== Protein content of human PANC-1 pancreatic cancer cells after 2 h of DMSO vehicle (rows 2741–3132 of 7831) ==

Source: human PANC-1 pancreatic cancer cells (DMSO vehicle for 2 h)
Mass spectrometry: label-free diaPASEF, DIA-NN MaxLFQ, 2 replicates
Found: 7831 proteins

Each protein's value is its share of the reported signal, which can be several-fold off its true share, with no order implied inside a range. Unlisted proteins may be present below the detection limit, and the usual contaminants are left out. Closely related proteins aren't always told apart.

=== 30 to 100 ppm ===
AAGAB (Alpha- and gamma-adaptin-binding protein p34)
AAR2 (Protein AAR2 homolog)
ABCD1 (ATP-binding cassette sub-family D member 1)
ABCF3 (ATP-binding cassette sub-family F member 3)
ABCG2 (Broad substrate specificity ATP-binding cassette transporter ABCG2)
ABHD11 (sn-1-specific diacylglycerol lipase ABHD11)
ABI2 (Abl interactor 2)
ABRAXAS2 (BRISC complex subunit Abraxas 2)
ACACA (Acetyl-CoA carboxylase 1)
ACOX1 (Peroxisomal acyl-coenzyme A oxidase 1)
ADA (Adenosine deaminase)
ADD1 (Alpha-adducin)
ADGRG6 (Adhesion G-protein coupled receptor G6)
ADI1 (Acireductone dioxygenase)
ADIRF (Adipogenesis regulatory factor)
ADPGK (ADP-dependent glucokinase)
ADPRS (ADP-ribosylhydrolase ARH3)
AHCYL1 (S-adenosylhomocysteine hydrolase-like protein 1)
AIDA (Axin interactor, dorsalization-associated protein)
AK3 (GTP:AMP phosphotransferase AK3, mitochondrial)
AKAP1 (A-kinase anchor protein 1, mitochondrial)
AKAP13 (A-kinase anchor protein 13)
AKAP8L (A-kinase anchor protein 8-like)
ALPG (Alkaline phosphatase, germ cell type)
ANAPC7 (Anaphase-promoting complex subunit 7)
ANKFY1 (Rabankyrin-5)
ANTXR1 (Anthrax toxin receptor 1)
AP1S1 (AP-1 complex subunit sigma-1A)
AP3M1 (AP-3 complex subunit mu-1)
APLP2 (Amyloid beta precursor like protein 2)
AQR (RNA helicase aquarius)
ARFGAP2 (ADP-ribosylation factor GTPase-activating protein 2)
ARFGAP3 (ADP-ribosylation factor GTPase-activating protein 3)
ARFGEF2 (Brefeldin A-inhibited guanine nucleotide-exchange protein 2)
ARFIP1 (Arfaptin-1)
ARGLU1 (Arginine and glutamate-rich protein 1)
ARHGAP4 (Rho GTPase-activating protein 4)
ARHGEF7 (Rho guanine nucleotide exchange factor 7)
ARID1A (AT-rich interactive domain-containing protein 1A)
ARL6IP4 (ADP-ribosylation factor-like protein 6-interacting protein 4)
ASCC1 (Activating signal cointegrator 1 complex subunit 1)
ASDURF (ASNSD1 upstream open reading frame protein)
ATG12 (Ubiquitin-like protein ATG12)
ATG4B (Cysteine protease ATG4B)
ATP2B4 (Plasma membrane calcium-transporting ATPase 4)
ATP6V1F (V-type proton ATPase subunit F)
AUP1 (Lipid droplet-regulating VLDL assembly factor AUP1)
AURKB (Aurora kinase B)
AVL9 (Late secretory pathway protein AVL9 homolog)
BCL10 (B-cell lymphoma/leukemia 10)
BCS1L (Mitochondrial chaperone BCS1)
BPHL (Serine hydrolase BPHL)
BRCC3 (Lys-63-specific deubiquitinase BRCC36)
BRD4 (Bromodomain-containing protein 4)
BSDC1 (BSD domain-containing protein 1)
BUB1B (Mitotic checkpoint serine/threonine-protein kinase BUB1 beta)
CALCOCO2 (Calcium-binding and coiled-coil domain-containing protein 2)
CASP7 (Caspase-7)
CASP8 (Caspase-8)
CCDC22 (Coiled-coil domain-containing protein 22)
CCDC71 (Coiled-coil domain-containing protein 71)
CCN1 (CCN family member 1)
CCZ1B (Vacuolar fusion protein CCZ1 homolog B)
CD99L2 (CD99 antigen-like protein 2)
CDK13 (Cyclin-dependent kinase 13)
CDK2 (Cyclin-dependent kinase 2)
CDK5 (Cyclin-dependent kinase 5)
CDKN2AIPNL (CDKN2AIP N-terminal-like protein)
CENPF (Centromere protein F)
CEP97 (Centrosomal protein of 97 kDa)
CERT1 (Ceramide transfer protein)
CGGBP1 (CGG triplet repeat-binding protein 1)
CHAF1B (Chromatin assembly factor 1 subunit B)
CHD1L (Chromodomain-helicase-DNA-binding protein 1-like)
CHD5 (Chromodomain-helicase-DNA-binding protein 5)
CMAS (N-acylneuraminate cytidylyltransferase)
CMC2 (COX assembly mitochondrial protein 2 homolog)
CNOT1 (CCR4-NOT transcription complex subunit 1)
CNOT9 (CCR4-NOT transcription complex subunit 9)
COMMD10 (COMM domain-containing protein 10)
COMMD3 (COMM domain-containing protein 3)
COMMD9 (COMM domain-containing protein 9)
CPOX (Oxygen-dependent coproporphyrinogen-III oxidase, mitochondrial)
CPSF1 (Cleavage and polyadenylation specificity factor subunit 1)
CRAT (Carnitine O-acetyltransferase)
CRNKL1 (Crooked neck-like protein 1)
CTNNB1 (Catenin beta-1)
CTSH (Pro-cathepsin H)
CUTC (Copper homeostasis protein cutC homolog)
CWF19L1 (CWF19-like protein 1)
CYP51A1 (Lanosterol 14-alpha demethylase)
DAPK3 (Death-associated protein kinase 3)
DCAF8 (DDB1- and CUL4-associated factor 8)
DCTN6 (Dynactin subunit 6)
DCXR (L-xylulose reductase)
DDX10 (Probable ATP-dependent RNA helicase DDX10)
DDX19B (ATP-dependent RNA helicase DDX19B)
DDX24 (ATP-dependent RNA helicase DDX24)
DDX43 (Probable ATP-dependent RNA helicase DDX43)
DGKZ (Diacylglycerol kinase zeta)
DHCR24 (Delta(24)-sterol reductase)
DIS3 (Exosome complex exonuclease RRP44)
DNAJB12 (DnaJ homolog subfamily B member 12)
DNAJC17 (DnaJ homolog subfamily C member 17)
DOHH (Deoxyhypusine hydroxylase)
DPCD (Protein DPCD)
DPM3 (Dolichol-phosphate mannosyltransferase subunit 3)
DPP9 (Dipeptidyl peptidase 9)
EDC3 (Enhancer of mRNA-decapping protein 3)
EEA1 (Early endosome antigen 1)
EFHD1 (EF-hand domain-containing protein D1)
EI24 (Etoposide-induced protein 2.4 homolog)
EID2 (EP300-interacting inhibitor of differentiation 2)
EIF1AD (Probable RNA-binding protein EIF1AD)
EIF4EBP1 (Eukaryotic translation initiation factor 4E-binding protein 1)
ELOA (Elongin-A)
EMC7 (Endoplasmic reticulum membrane protein complex subunit 7)
ENDOD1 (Endonuclease domain-containing 1 protein)
EPS15L1 (Epidermal growth factor receptor substrate 15-like 1)
ERBIN (Erbin)
ERCC6L (DNA excision repair protein ERCC-6-like)
EXOC3 (Exocyst complex component 3)
EXOC7 (Exocyst complex component 7)
EXOSC1 (Exosome complex component CSL4)
EXOSC4 (Exosome complex component RRP41)
EXOSC9 (Exosome complex component RRP45)
FASTKD5 (FAST kinase domain-containing protein 5, mitochondrial)
FKBP15 (FK506-binding protein 15)
FLAD1 (FAD synthase)
FLNC (Filamin-C)
FN3K (Fructosamine-3-kinase)
FN3KRP (Ketosamine-3-kinase)
FOSL1 (Fos-related antigen 1)
FRG1 (Protein FRG1)
GALK2 (N-acetylgalactosamine kinase)
GAMT (Guanidinoacetate N-methyltransferase)
GAPVD1 (GTPase-activating protein and VPS9 domain-containing protein 1)
GGPS1 (Geranylgeranyl pyrophosphate synthase)
GID8 (Glucose-induced degradation protein 8 homolog)
GIT2 (ARF GTPase-activating protein GIT2)
GMPPA (Mannose-1-phosphate guanylyltransferase regulatory subunit alpha)
GMPR2 (GMP reductase 2)
GOLIM4 (Golgi integral membrane protein 4)
GON7 (EKC/KEOPS complex subunit GON7)
GPATCH8 (G patch domain-containing protein 8)
GSK3A (Glycogen synthase kinase-3 alpha)
GTF2B (Transcription initiation factor IIB)
GTF2E2 (Transcription initiation factor IIE subunit beta)
GTF3C5 (General transcription factor 3C polypeptide 5)
HARS2 (Histidine--tRNA ligase, mitochondrial)
HEBP1 (Heme-binding protein 1)
HINT3 (Adenosine 5'-monophosphoramidase HINT3)
HLTF (Helicase-like transcription factor)
HMMR (Hyaluronan mediated motility receptor)
IAH1 (Isoamyl acetate-hydrolyzing esterase 1 homolog)
INCENP (Inner centromere protein)
INTS2 (Integrator complex subunit 2)
IQGAP3 (Ras GTPase-activating-like protein IQGAP3)
ITSN2 (Intersectin-2)
KIDINS220 (Kinase D-interacting substrate of 220 kDa)
KIF22 (Kinesin-like protein KIF22)
KIRREL1 (Kin of IRRE-like protein 1)
L3HYPDH (Trans-3-hydroxy-L-proline dehydratase)
LAMTOR4 (Ragulator complex protein LAMTOR4)
LARP4B (La-related protein 4B)
LARP7 (La-related protein 7)
LIPA (Lysosomal acid lipase/cholesteryl ester hydrolase)
LRRC20 (Leucine-rich repeat-containing protein 20)
LSM1 (U6 snRNA-associated Sm-like protein LSm1)
LSS (Lanosterol synthase)
MAD1L1 (Mitotic spindle assembly checkpoint protein MAD1)
MAD2L1 (Mitotic spindle assembly checkpoint protein MAD2A)
MAGT1 (Dolichyl-diphosphooligosaccharide--protein glycosyltransferase subunit MAGT1)
MAP2 (Microtubule-associated protein 2)
MAP3K20 (Mitogen-activated protein kinase kinase kinase 20)
MAP7D3 (MAP7 domain-containing protein 3)
ME1 (NADP-dependent malic enzyme)
MGMT (Methylated-DNA--protein-cysteine methyltransferase)
MGST3 (Glutathione S-transferase 3, mitochondrial)
MLLT11 (Protein AF1q)
MMAB (Corrinoid adenosyltransferase MMAB)
MOB4 (MOB-like protein phocein)
MRI1 (Methylthioribose-1-phosphate isomerase)
MRPL35 (Large ribosomal subunit protein bL35m)
MRPL48 (Large ribosomal subunit protein mL48)
MRPL57 (Large ribosomal subunit protein mL63)
MRPS18A (Large ribosomal subunit protein mL66)
MRPS33 (Small ribosomal subunit protein mS33)
MSRB3 (Methionine-R-sulfoxide reductase B3)
MYL9 (Myosin regulatory light polypeptide 9)
MYO5A (Unconventional myosin-Va)
MYPN (Myopalladin)
MZT2A (Mitotic-spindle organizing protein 2A)
NACA2 (Nascent polypeptide-associated complex subunit alpha-2)
NBN (Nibrin)
NCAPG (Condensin complex subunit 3)
NCBP2 (Nuclear cap-binding protein subunit 2)
NCBP3 (Nuclear cap-binding protein subunit 3)
NCOA5 (Nuclear receptor coactivator 5)
NDC1 (Nucleoporin NDC1)
NDUFA6 (NADH dehydrogenase [ubiquinone] 1 alpha subcomplex subunit 6)
NDUFB5 (NADH dehydrogenase [ubiquinone] 1 beta subcomplex subunit 5, mitochondrial)
NDUFB6 (NADH dehydrogenase [ubiquinone] 1 beta subcomplex subunit 6)
NDUFB7 (NADH dehydrogenase [ubiquinone] 1 beta subcomplex subunit 7)
NECAP2 (Adaptin ear-binding coat-associated protein 2)
NECTIN2 (Nectin-2)
NELFA (Negative elongation factor A)
NFATC2IP (NFATC2-interacting protein)
NFKB1 (Nuclear factor NF-kappa-B p105 subunit)
NFKB2 (Nuclear factor NF-kappa-B p100 subunit)
NLE1 (Notchless protein homolog 1)
NOB1 (RNA-binding protein NOB1)
NOL10 (Nucleolar protein 10)
NOL12 (Nucleolar protein 12)
NOL6 (Nucleolar protein 6)
NOL9 (Polynucleotide 5'-hydroxyl-kinase NOL9)
NOM1 (Nucleolar MIF4G domain-containing protein 1)
NOP14 (Nucleolar protein 14)
NOP53 (Ribosome biogenesis protein NOP53)
NPTN (Neuroplastin)
NQO2 (Ribosyldihydronicotinamide dehydrogenase [quinone])
NT5C3A (Cytosolic 5'-nucleotidase 3A)
NTPCR (Cancer-related nucleoside-triphosphatase)
NUBP2 (Cytosolic Fe-S cluster assembly factor NUBP2)
NUDT3 (Diphosphoinositol polyphosphate phosphohydrolase 1)
NUDT4 (Diphosphoinositol polyphosphate phosphohydrolase 2)
NUF2 (Kinetochore protein Nuf2)
NUMB (Protein numb homolog)
NUP160 (Nuclear pore complex protein Nup160)
NUP188 (Nucleoporin NUP188)
NUP58 (Nucleoporin p58/p45)
NUSAP1 (Nucleolar and spindle-associated protein 1)
OCRL (Inositol polyphosphate 5-phosphatase OCRL)
OS9 (Protein OS-9)
OTUD6B (Deubiquitinase OTUD6B)
OXSR1 (Serine/threonine-protein kinase OSR1)
PAAF1 (Proteasomal ATPase-associated factor 1)
PAK1IP1 (p21-activated protein kinase-interacting protein 1)
PALS2 (Protein PALS2)
PAXBP1 (PAX3- and PAX7-binding protein 1)
PDCD2 (Programmed cell death protein 2)
PDCD2L (Programmed cell death protein 2-like)
PDCL3 (Phosducin-like protein 3)
PDIA5 (Protein disulfide-isomerase A5)
PDP1 ([Pyruvate dehydrogenase [acetyl-transferring]]-phosphatase 1, mitochondrial)
PDS5B (Sister chromatid cohesion protein PDS5 homolog B)
PELO (Protein pelota homolog)
PFKM (ATP-dependent 6-phosphofructokinase, muscle type)
PHF3 (PHD finger protein 3)
PHLDA1 (Pleckstrin homology-like domain family A member 1)
PITHD1 (PITH domain-containing protein 1)
PLBD2 (Putative phospholipase B-like 2)
PLEKHF1 (Pleckstrin homology domain-containing family F member 1)
PLGRKT (Plasminogen receptor (KT))
PNMA2 (Paraneoplastic antigen Ma2)
POLD2 (DNA polymerase delta subunit 2)
POLD3 (DNA polymerase delta subunit 3)
POLE (DNA polymerase epsilon catalytic subunit A)
POLR1A (DNA-directed RNA polymerase I subunit RPA1)
POM121C (Nuclear envelope pore membrane protein POM 121C)
POMP (Proteasome maturation protein)
PPCS (Phosphopantothenate--cysteine ligase)
PPFIA1 (Liprin-alpha-1)
PPIC (Peptidyl-prolyl cis-trans isomerase C)
PPL (Periplakin)
PPP1R11 (E3 ubiquitin-protein ligase PPP1R11)
PPP1R3D (Protein phosphatase 1 regulatory subunit 3D)
PPP1R9B (Neurabin-2)
PPP6R1 (Serine/threonine-protein phosphatase 6 regulatory subunit 1)
PRIM1 (DNA primase small subunit)
PRKCA (Protein kinase C alpha type)
PRP4K (Serine/threonine-protein kinase PRP4 homolog)
PRR14L (Protein PRR14L)
PSMB9 (Proteasome subunit beta type-9)
PSME3IP1 (PSME3-interacting protein)
PTBP2 (Polypyrimidine tract-binding protein 2)
PTGES2 (Prostaglandin E synthase 2)
PTK2 (Focal adhesion kinase 1)
PTPN23 (Tyrosine-protein phosphatase non-receptor type 23)
PTPN6 (Tyrosine-protein phosphatase non-receptor type 6)
PUM3 (Pumilio homolog 3)
QTRT2 (Queuine tRNA-ribosyltransferase accessory subunit 2)
RABGAP1L (Rab GTPase-activating protein 1-like)
RABGGTB (Geranylgeranyl transferase type-2 subunit beta)
RALB (Ras-related protein Ral-B)
RBFOX2 (RNA binding protein fox-1 homolog 2)
RBM27 (RNA-binding protein 27)
RBMS1 (RNA-binding motif, single-stranded-interacting protein 1)
RCC1L (RCC1-like G exchanging factor-like protein)
REPIN1 (DNA-binding protein REPIN1)
RFC3 (Replication factor C subunit 3)
RFC5 (Replication factor C subunit 5)
RIF1 (Telomere-associated protein RIF1)
RILP (Rab-interacting lysosomal protein)
RING1 (E3 ubiquitin-protein ligase RING1)
RLIG1 (RNA ligase 1)
RMDN1 (Regulator of microtubule dynamics protein 1)
RNASEH2A (Ribonuclease H2 subunit A)
RNASEH2C (Ribonuclease H2 subunit C)
RNF113A (E3 ubiquitin-protein ligase RNF113A)
RNF20 (E3 ubiquitin-protein ligase BRE1A)
RNF40 (E3 ubiquitin-protein ligase BRE1B)
RNF7 (RING-box protein 2)
RPF1 (Ribosome production factor 1)
RPIA (Ribose-5-phosphate isomerase)
RTCA (RNA 3'-terminal phosphate cyclase)
RTF1 (RNA polymerase-associated protein RTF1 homolog)
SAP30BP (SAP30-binding protein)
SCAF8 (SR-related and CTD-associated factor 8)
SCO2 (Protein SCO2 homolog, mitochondrial)
SCYL2 (SCY1-like protein 2)
SEC16A (Protein transport protein Sec16A)
SEC61A1 (Protein transport protein Sec61 subunit alpha isoform 1)
SENP3 (Sentrin-specific protease 3)
SEPTIN8 (Septin-8)
SETD7 (Histone-lysine N-methyltransferase SETD7)
SFSWAP (Splicing factor, suppressor of white-apricot homolog)
SGSH (N-sulphoglucosamine sulphohydrolase)
SH3D19 (SH3 domain-containing protein 19)
SHOC2 (Leucine-rich repeat protein SHOC-2)
SIN3A (Paired amphipathic helix protein Sin3a)
SLC4A2 (Anion exchange protein 2)
SLX9 (Ribosome biogenesis protein SLX9 homolog)
SMARCB1 (SWI/SNF-related matrix-associated actin-dependent regulator of chromatin subfamily B member 1)
SMCR8 (Guanine nucleotide exchange protein SMCR8)
SMIM12 (Small integral membrane protein 12)
SNTB2 (Beta-2-syntrophin)
SNX4 (Sorting nexin-4)
SPATS2 (Spermatogenesis-associated serine-rich protein 2)
SPECC1 (Cytospin-B)
SPG21 (Maspardin)
SRSF4 (Serine/arginine-rich splicing factor 4)
SSU72 (RNA polymerase II subunit A C-terminal domain phosphatase SSU72)
STAU2 (Double-stranded RNA-binding protein Staufen homolog 2)
STEEP1 (STING ER exit protein)
STK3 (Serine/threonine-protein kinase 3)
STK4 (Serine/threonine-protein kinase 4)
STXBP3 (Syntaxin-binding protein 3)
SVIL (Supervillin)
SYPL1 (Synaptophysin-like protein 1)
TAF10 (Transcription initiation factor TFIID subunit 10)
TAOK3 (Serine/threonine-protein kinase TAO3)
TFAP2A (Transcription factor AP-2-alpha)
THOC7 (THO complex subunit 7)
THUMPD3 (tRNA (guanine(6)-N(2))-methyltransferase THUMP3)
THYN1 (Thymocyte nuclear protein 1)
TIA1 (Cytotoxic granule associated RNA binding protein TIA1)
TIGAR (Fructose-2,6-bisphosphatase TIGAR)
TKFC (Triokinase/FMN cyclase)
TM9SF2 (Transmembrane 9 superfamily member 2)
TOM1 (Target of Myb1 membrane trafficking protein)
TP53RK (EKC/KEOPS complex subunit TP53RK)
TRAPPC8 (Trafficking protein particle complex subunit 8)
TRIAP1 (TP53-regulated inhibitor of apoptosis 1)
TRIP11 (Thyroid receptor-interacting protein 11)
TRIP4 (Activating signal cointegrator 1)
TRMT6 (tRNA (adenine(58)-N(1))-methyltransferase non-catalytic subunit TRM6)
TRNT1 (CCA tRNA nucleotidyltransferase 1, mitochondrial)
TRUB1 (Pseudouridylate synthase TRUB1)
TSC22D2 (TSC22 domain family protein 2)
TSEN34 (tRNA-splicing endonuclease subunit Sen34)
TTC4 (Tetratricopeptide repeat protein 4)
TTC9C (Tetratricopeptide repeat protein 9C)
TUBAL3 (Tubulin alpha chain-like 3)
TUBGCP2 (Gamma-tubulin complex component 2)
UBE2A (Ubiquitin-conjugating enzyme E2 A)
UBXN7 (UBX domain-containing protein 7)
UCK2 (Uridine-cytidine kinase 2)
UQCC2 (Ubiquinol-cytochrome c reductase complex assembly factor 2)
UXS1 (UDP-glucuronic acid decarboxylase 1)
VPS28 (Vacuolar protein sorting-associated protein 28 homolog)
VPS35L (VPS35 endosomal protein-sorting factor-like)
VPS4A (Vacuolar protein sorting-associated protein 4A)
WAPL (Wings apart-like protein homolog)
WASHC3 (WASH complex subunit 3)
WBP2 (WW domain-binding protein 2)
WDHD1 (WD repeat and HMG-box DNA-binding protein 1)
WDR46 (WD repeat-containing protein 46)
WFS1 (Wolframin)
WIPF2 (WAS/WASL-interacting protein family member 2)
WWTR1 (WW domain-containing transcription regulator protein 1)
XPNPEP3 (Xaa-Pro aminopeptidase 3)
XPO7 (Exportin-7)
YY1 (Transcriptional repressor protein YY1)
ZC3H11A (Zinc finger CCCH domain-containing protein 11A)
ZC3H14 (Zinc finger CCCH domain-containing protein 14)
ZC3HAV1L (Zinc finger CCCH-type antiviral protein 1-like)
ZC3HC1 (Zinc finger C3HC-type protein 1)
ZMYM4 (Zinc finger MYM-type protein 4)
ZNF638 (Zinc finger protein 638)
ZNF706 (Zinc finger protein 706)
ZNG1B (Zinc-regulated GTPase metalloprotein activator 1B)